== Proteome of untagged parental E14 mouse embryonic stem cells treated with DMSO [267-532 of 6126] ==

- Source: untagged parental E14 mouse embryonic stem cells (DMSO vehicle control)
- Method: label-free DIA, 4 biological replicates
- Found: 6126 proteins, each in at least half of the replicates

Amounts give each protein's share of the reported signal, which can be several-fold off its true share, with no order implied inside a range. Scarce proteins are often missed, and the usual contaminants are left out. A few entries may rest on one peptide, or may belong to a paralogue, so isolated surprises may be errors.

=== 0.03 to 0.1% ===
- Alanine--tRNA ligase, cytoplasmic (Aars1)
- ATP-citrate synthase (Acly)
- Aconitate hydratase, mitochondrial (Aco2)
- Acireductone dioxygenase (Adi1)
- Proteasomal ubiquitin receptor ADRM1 (Adrm1)
- Adenylosuccinate synthetase isozyme 2 (Adss2)
- Adenylate kinase 2, mitochondrial (Ak2)
- A-kinase anchor protein 12 (Akap12)
- Alkaline phosphatase, tissue-nonspecific isozyme (Alpl)
- Bifunctional purine biosynthesis protein ATIC (Atic)
- ATP synthase F(1) complex subunit epsilon, mitochondrial (Atp5f1e)
- ATP synthase F(0) complex subunit e, mitochondrial (Atp5me)
- ATP synthase peripheral stalk subunit d, mitochondrial (Atp5pd)
- ATP synthase peripheral stalk subunit OSCP, mitochondrial (Atp5po)
- V-type proton ATPase subunit B, brain isoform (Atp6v1b2)
- Barrier-to-autointegration factor (Banf1)
- Branched-chain-amino-acid aminotransferase, cytosolic (Bcat1)
- Transcription factor BTF3 (Btf3)
- Calreticulin (Calr)
- Calnexin (Canx)
- Caprin-1 (Caprin1)
- F-actin-capping protein subunit alpha-1 (Capza1/Capza2)
- F-actin-capping protein subunit beta (Capzb)
- CUGBP Elav-like family member 1 (Celf1)
- Centromere protein V (Cenpv)
- Clathrin light chain A (Clta)
- Clathrin light chain B (Cltb)
- Cytochrome c oxidase subunit 4 isoform 1, mitochondrial (Cox4i1)
- Cytochrome c oxidase subunit 5B, mitochondrial (Cox5b)
- Catenin alpha-1 (Ctnna1)
- Probable ATP-dependent RNA helicase DDX17 (Ddx17/Ddx5)
- Nucleolar RNA helicase 2 (Ddx21)
- ATP-dependent RNA helicase DDX39A (Ddx39a)
- Spliceosome RNA helicase Ddx39b (Ddx39b)
- ATP-dependent RNA helicase DHX15 (Dhx15)
- ATP-dependent RNA helicase A (Dhx9)
- Dihydrolipoyllysine-residue acetyltransferase component of pyruvate dehydrogenase complex, mitochondrial (Dlat)
- Developmental pluripotency-associated protein 5A (Dppa5a)
- Destrin (Dstn)
- Deoxyuridine 5'-triphosphate nucleotidohydrolase (Dut)
- Eukaryotic translation initiation factor 2 subunit 2 (Eif2s2)
- Eukaryotic translation initiation factor 2 subunit 3, X-linked (Eif2s3x/Eif2s3y)
- Eukaryotic translation initiation factor 3 subunit E (Eif3e)
- Eukaryotic initiation factor 4A-I (Eif4a1)
- Eukaryotic translation initiation factor 4 gamma 1 (Eif4g1)
- Bifunctional glutamate/proline--tRNA ligase (Eprs1)
- Ezrin (Ezr)
- Phenylalanine--tRNA ligase beta subunit (Farsb)
- Fatty acid synthase (Fasn)
- rRNA 2'-O-methyltransferase fibrillarin (Fbl)
- RNA 2'-O-methyltransferase FBLL1 (Fbll1)
- Fascin (Fscn1)
- Far upstream element-binding protein 1 (Fubp1)
- Neutral alpha-glucosidase AB (Ganab)
- Trifunctional purine biosynthetic protein adenosine-3 (Gart)
- Stalled ribosome sensor GCN1 (Gcn1)
- Glutamate dehydrogenase 1, mitochondrial (Glud1)
- Aspartate aminotransferase, cytoplasmic (Got1)
- Aspartate aminotransferase, mitochondrial (Got2)
- Glutathione reductase, mitochondrial (Gsr)
- Glutathione S-transferase A4 (Gsta4)
- Histone H2A type 2-C (H2ac20/Hist2h2aa1)
- Histone acetyltransferase type B catalytic subunit (Hat1)
- Hepatoma-derived growth factor (Hdgf)
- Hexokinase-2 (Hk2/Hk1/Hkdc1)
- Hexokinase HKDC1 (Hkdc1)
- High mobility group protein HMG-I/HMG-Y (Hmga1)
- Heterogeneous nuclear ribonucleoprotein A0 (Hnrnpa0)
- Heterogeneous nuclear ribonucleoprotein D-like (Hnrnpdl)
- Heterogeneous nuclear ribonucleoprotein H (Hnrnph1)
- Heat shock 70 kDa protein 1-like (Hspa1l/Hspa2/Hspa8)
- Isocitrate dehydrogenase [NADP] cytoplasmic (Idh1/Idh2)
- Interferon-induced transmembrane protein 2 (Ifitm2/Ifitm3)
- Insulin-like growth factor 2 mRNA-binding protein 2 (Igf2bp2/Igf2bp3)
- Interleukin enhancer-binding factor 3 (Ilf3)
- Integrin alpha-6 (Itga6)
- LINE-1 type transposase domain-containing protein 1 (L1td1)
- Leucine--tRNA ligase, cytoplasmic (Lars1)
- LIM and SH3 domain protein 1 (Lasp1)
- Delta(14)-sterol reductase LBR (Lbr)
- L-lactate dehydrogenase B chain (Ldhb)
- U6 snRNA-associated Sm-like protein LSm4 (Lsm4)
- U6 snRNA-associated Sm-like protein LSm7 (Lsm7)
- MARCKS-related protein (Marcksl1)
- S-adenosylmethionine synthase isoform type-2 (Mat2a)
- Methionine adenosyltransferase 2 subunit beta (Mat2b)
- DNA replication licensing factor MCM2 (Mcm2)
- DNA replication licensing factor MCM4 (Mcm4)
- DNA replication licensing factor MCM6 (Mcm6)
- Malate dehydrogenase, cytoplasmic (Mdh1)
- Methylthioribose-1-phosphate isomerase (Mri1)
- DNA mismatch repair protein Msh2 (Msh2)
- DNA mismatch repair protein Msh6 (Msh6)
- C-1-tetrahydrofolate synthase, cytoplasmic (Mthfd1)
- Myelin expression factor 2 (Myef2)
- E3 ubiquitin-protein ligase NEDD4 (Nedd4)
- Neurofilament light polypeptide (Nefl/Nefm/Nefh/…)
- Neurofilament medium polypeptide (Nefm/Vim/Des/…)
- Nucleolar and coiled-body phosphoprotein 1 (Nolc1)
- Non-POU domain-containing octamer-binding protein (Nono)
- Nucleolar protein 58 (Nop58)
- Nucleoplasmin-3 (Npm3)
- Nuclear migration protein nudC (Nudc)
- Obg-like ATPase 1 (Ola1)
- tRNA N6-adenosine threonylcarbamoyltransferase (Osgep)
- Bifunctional phosphoribosylaminoimidazole carboxylase/phosphoribosylaminoimidazole succinocarboxamide synthetase (Paics)
- Poly [ADP-ribose] polymerase 1 (Parp1)
- Poly(rC)-binding protein 2 (Pcbp2)
- 6-phosphogluconate dehydrogenase, decarboxylating (Pgd)
- Serine/threonine-protein phosphatase 2A 65 kDa regulatory subunit A alpha isoform (Ppp2r1a)
- Peroxiredoxin-6 (Prdx6)
- Peripherin (Prph/Vim)
- Proteasome subunit alpha type-2 (Psma2)
- Proteasome subunit alpha type-6 (Psma6)
- Proteasome subunit alpha type-8 (Psma8/Psma7)
- Proteasome subunit beta type-6 (Psmb6)
- 26S proteasome regulatory subunit 6B (Psmc4/Psmc1/Psmc5)
- Ras-related C3 botulinum toxin substrate 1 (Rac1)
- Ras-related C3 botulinum toxin substrate 3 (Rac3/Rac1/Rac2)
- Small ribosomal subunit protein RACK1 (Rack1)
- UV excision repair protein RAD23 homolog B (Rad23b)
- Histone-binding protein RBBP4 (Rbbp4/Rbbp7)
- RNA-binding protein 3 (Rbm3)
- RNA-binding protein 33 (Rbm33)
- RNA-binding protein 39 (Rbm39)
- RNA-binding protein 8A (Rbm8a)
- Protein RCC2 (Rcc2)
- Transforming protein RhoA (Rhoa)
- Large ribosomal subunit protein uL16 (Rpl10)
- Large ribosomal subunit protein eL38 (Rpl38)
- Small ribosomal subunit protein uS14 (Rps29)
- RNA-splicing ligase RtcB homolog (Rtcb)
- Reticulon-4 (Rtn4)
- RuvB-like 1 (Ruvbl1)
- RuvB-like 2 (Ruvbl2)
- SAP domain-containing ribonucleoprotein (Sarnp)
- Splicing factor 1 (Sf1)
- S-phase kinase-associated protein 1 (Skp1)
- ADP/ATP translocase 2 (Slc25a5)
- Sodium/hydrogen exchanger 8 (Slc9a8)
- Survival motor neuron protein (Smn1)
- U1 small nuclear ribonucleoprotein 70 kDa (Snrnp70)
- Small nuclear ribonucleoprotein Sm D2 (Snrpd2)
- NHP2-like protein 1 (Snu13)
- Serine/arginine-rich splicing factor 1 (Srsf1)
- Stathmin-2 (Stmn2)
- Small ubiquitin-related modifier 1 (Sumo1)
- Transgelin-2 (Tagln2)
- Transaldolase (Taldo1)
- Tubulin-specific chaperone A (Tbca)
- DNA topoisomerase 2-alpha (Top2a)
- Tropomyosin alpha-1 chain (Tpm1)
- Translationally-controlled tumor protein (Tpt1)
- Transformer-2 protein homolog beta (Tra2b)
- Heat shock protein 75 kDa, mitochondrial (Trap1)
- Elongation factor Tu, mitochondrial (Tufm)
- Splicing factor U2AF 35 kDa subunit (U2af1)
- Splicing factor U2AF 65 kDa subunit (U2af2)
- Ubiquitin-like modifier-activating enzyme 1 Y (Uba1y/Uba1)
- SUMO-activating enzyme subunit 2 (Uba2)
- Ubiquitin-conjugating enzyme E2 N (Ube2n)
- Ubiquitin-conjugating enzyme E2 variant 1 (Ube2v1/Ube2v2)
- Y-box-binding protein 1 (Ybx1)

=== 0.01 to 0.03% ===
- ATP-binding cassette sub-family E member 1 (Abce1)
- Medium-chain specific acyl-CoA dehydrogenase, mitochondrial (Acadm)
- Alpha-actinin-1 (Actn1)
- Adenylate kinase 4, mitochondrial (Ak4)
- Aldo-keto reductase family 1 member B1 (Akr1b1)
- Apoptosis inhibitor 5 (Api5)
- Arginine and glutamate-rich protein 1 (Arglu1)
- Sodium/potassium-transporting ATPase subunit alpha-2 (Atp1a2/Atp1a1)
- Sodium/potassium-transporting ATPase subunit alpha-3 (Atp1a3/Atp1a2/Atp1a1)
- ATP synthase peripheral stalk subunit b, mitochondrial (Atp5pb)
- ATP synthase peripheral stalk subunit F6, mitochondrial (Atp5pf)
- Cullin-associated NEDD8-dissociated protein 1 (Cand1)
- Coiled-coil-helix-coiled-coil-helix domain-containing protein 2 (Chchd2)
- Clathrin heavy chain 1 (Cltc)
- Cytosolic non-specific dipeptidase (Cndp2)
- Coronin-7 (Coro7)
- Catenin beta-1 (Ctnnb1)
- Src substrate cortactin (Cttn)
- DAZ-associated protein 1 (Dazap1)
- Protein DEK (Dek)
- H/ACA ribonucleoprotein complex subunit DKC1 (Dkc1)
- DnaJ homolog subfamily C member 7 (Dnajc7)
- Dynamin-1-like protein (Dnm1l)
- Protein dpy-30 homolog (Dpy30)
- Eukaryotic translation initiation factor 2A (Eif2a)
- Eukaryotic translation initiation factor 2 subunit 1 (Eif2s1)
- Eukaryotic translation initiation factor 3 subunit A (Eif3a)
- Eukaryotic translation initiation factor 3 subunit C (Eif3c)
- Eukaryotic translation initiation factor 3 subunit D (Eif3d)
- Eukaryotic translation initiation factor 3 subunit G (Eif3g)
- Eukaryotic translation initiation factor 6 (Eif6)
- ELAV-like protein 1 (Elavl1)
- Electron transfer flavoprotein subunit alpha, mitochondrial (Etfa)
- Rab GDP dissociation inhibitor alpha (Gdi1/Gdi2)
- Rab GDP dissociation inhibitor beta (Gdi2)
- Guanine nucleotide-binding protein-like 3 (Gnl3)
- Glucose-6-phosphate isomerase (Gpi)
- Glutathione peroxidase 1 (Gpx1)
- Histone H2B type 1-K (H2bc12)
- Hypoxia up-regulated protein 1 (Hyou1)
- Insulin-like growth factor 2 mRNA-binding protein 3 (Igf2bp3)
- Protein IMPACT (Impact)
- Pre-mRNA-splicing factor ISY1 homolog (Isy1)
- LIM domain and actin-binding protein 1 (Lima1)
- Protein lin-28 homolog A (Lin28a)
- Leucine-rich repeat-containing protein 59 (Lrrc59)
- Matrin-3 (Matr3)
- DNA replication licensing factor MCM7 (Mcm7)
- Monofunctional C1-tetrahydrofolate synthase, mitochondrial (Mthfd1l/Mthfd1)
- Myosin light polypeptide 6 (Myl6)
- Asparagine--tRNA ligase, cytoplasmic (Nars1)
- Nucleolar protein 16 (Nop16)
- NSFL1 cofactor p47 (Nsfl1c)
- NudC domain-containing protein 2 (Nudcd2)
- PEST proteolytic signal-containing nuclear protein (Pcnp)
- Protein disulfide-isomerase A6 (Pdia6)
- Prefoldin subunit 5 (Pfdn5)
- D-3-phosphoglycerate dehydrogenase (Phgdh)
- Inorganic pyrophosphatase (Ppa1)
- Peptidyl-prolyl cis-trans isomerase D (Ppid)
- Peptidyl-prolyl cis-trans isomerase-like 1 (Ppil1)
- Glucosidase 2 subunit beta (Prkcsh)
- Pre-mRNA-processing factor 19 (Prpf19)
- 26S proteasome regulatory subunit 7 (Psmc2)
- 26S proteasome regulatory subunit 6A (Psmc3)
- 26S proteasome non-ATPase regulatory subunit 6 (Psmd6)
- Polypyrimidine tract-binding protein 2 (Ptbp2)
- Glutamine--tRNA ligase (Qars1)
- Ras-related protein Rab-1A (Rab1a)
- RNA-binding protein Raly (Raly)
- RNA-binding protein 14 (Rbm14)
- RNA-binding protein with multiple splicing (Rbpms)
- Telomere-associated protein RIF1 (Rif1)
- Replication protein A 32 kDa subunit (Rpa2)
- Small ribosomal subunit protein eS24 (Rps24)
- RNA transcription, translation and transport factor protein (RTRAF)
- SUMO-activating enzyme subunit 1 (Sae1)
- Histone deacetylase complex subunit SAP18 (Sap18)
- Splicing factor 3B subunit 5 (Sf3b5)
- Serine hydroxymethyltransferase, cytosolic (Shmt1)
- Staphylococcal nuclease domain-containing protein 1 (Snd1)
- Small nuclear ribonucleoprotein Sm D1 (Snrpd1)
- Small nuclear ribonucleoprotein F (Snrpf)
- Sorting nexin-2 (Snx2)
- Serine/arginine repetitive matrix protein 2 (Srrm2)
- Lupus La protein homolog (Ssb)
- Single-stranded DNA-binding protein, mitochondrial (Ssbp1)
- Stathmin-3 (Stmn3/Stmn1/Stmn2/…)
- Activated RNA polymerase II transcriptional coactivator p15 (Sub1)
- Protein SGT1 homolog (Sugt1)
- L-threonine 3-dehydrogenase, mitochondrial (Tdh)
- Thyroid hormone receptor-associated protein 3 (Thrap3)
- Thioredoxin domain-containing protein 17 (Txndc17)
- Thioredoxin-like protein 1 (Txnl1)
- Ubiquitin-like modifier-activating enzyme 1 (Uba1)
- Nucleolar transcription factor 1 (Ubtf)
- Cytochrome b-c1 complex subunit 7 (Uqcrb)
- Cytochrome b-c1 complex subunit 1, mitochondrial (Uqcrc1)
- Vesicle-associated membrane protein-associated protein A (Vapa)
- WASH complex subunit 2 (Washc2)
- 14-3-3 protein epsilon (Ywhae)
- Zinc finger CCCH-type antiviral protein 1 (Zc3hav1)
- BUB3-interacting and GLEBS motif-containing protein ZNF207 (Znf207)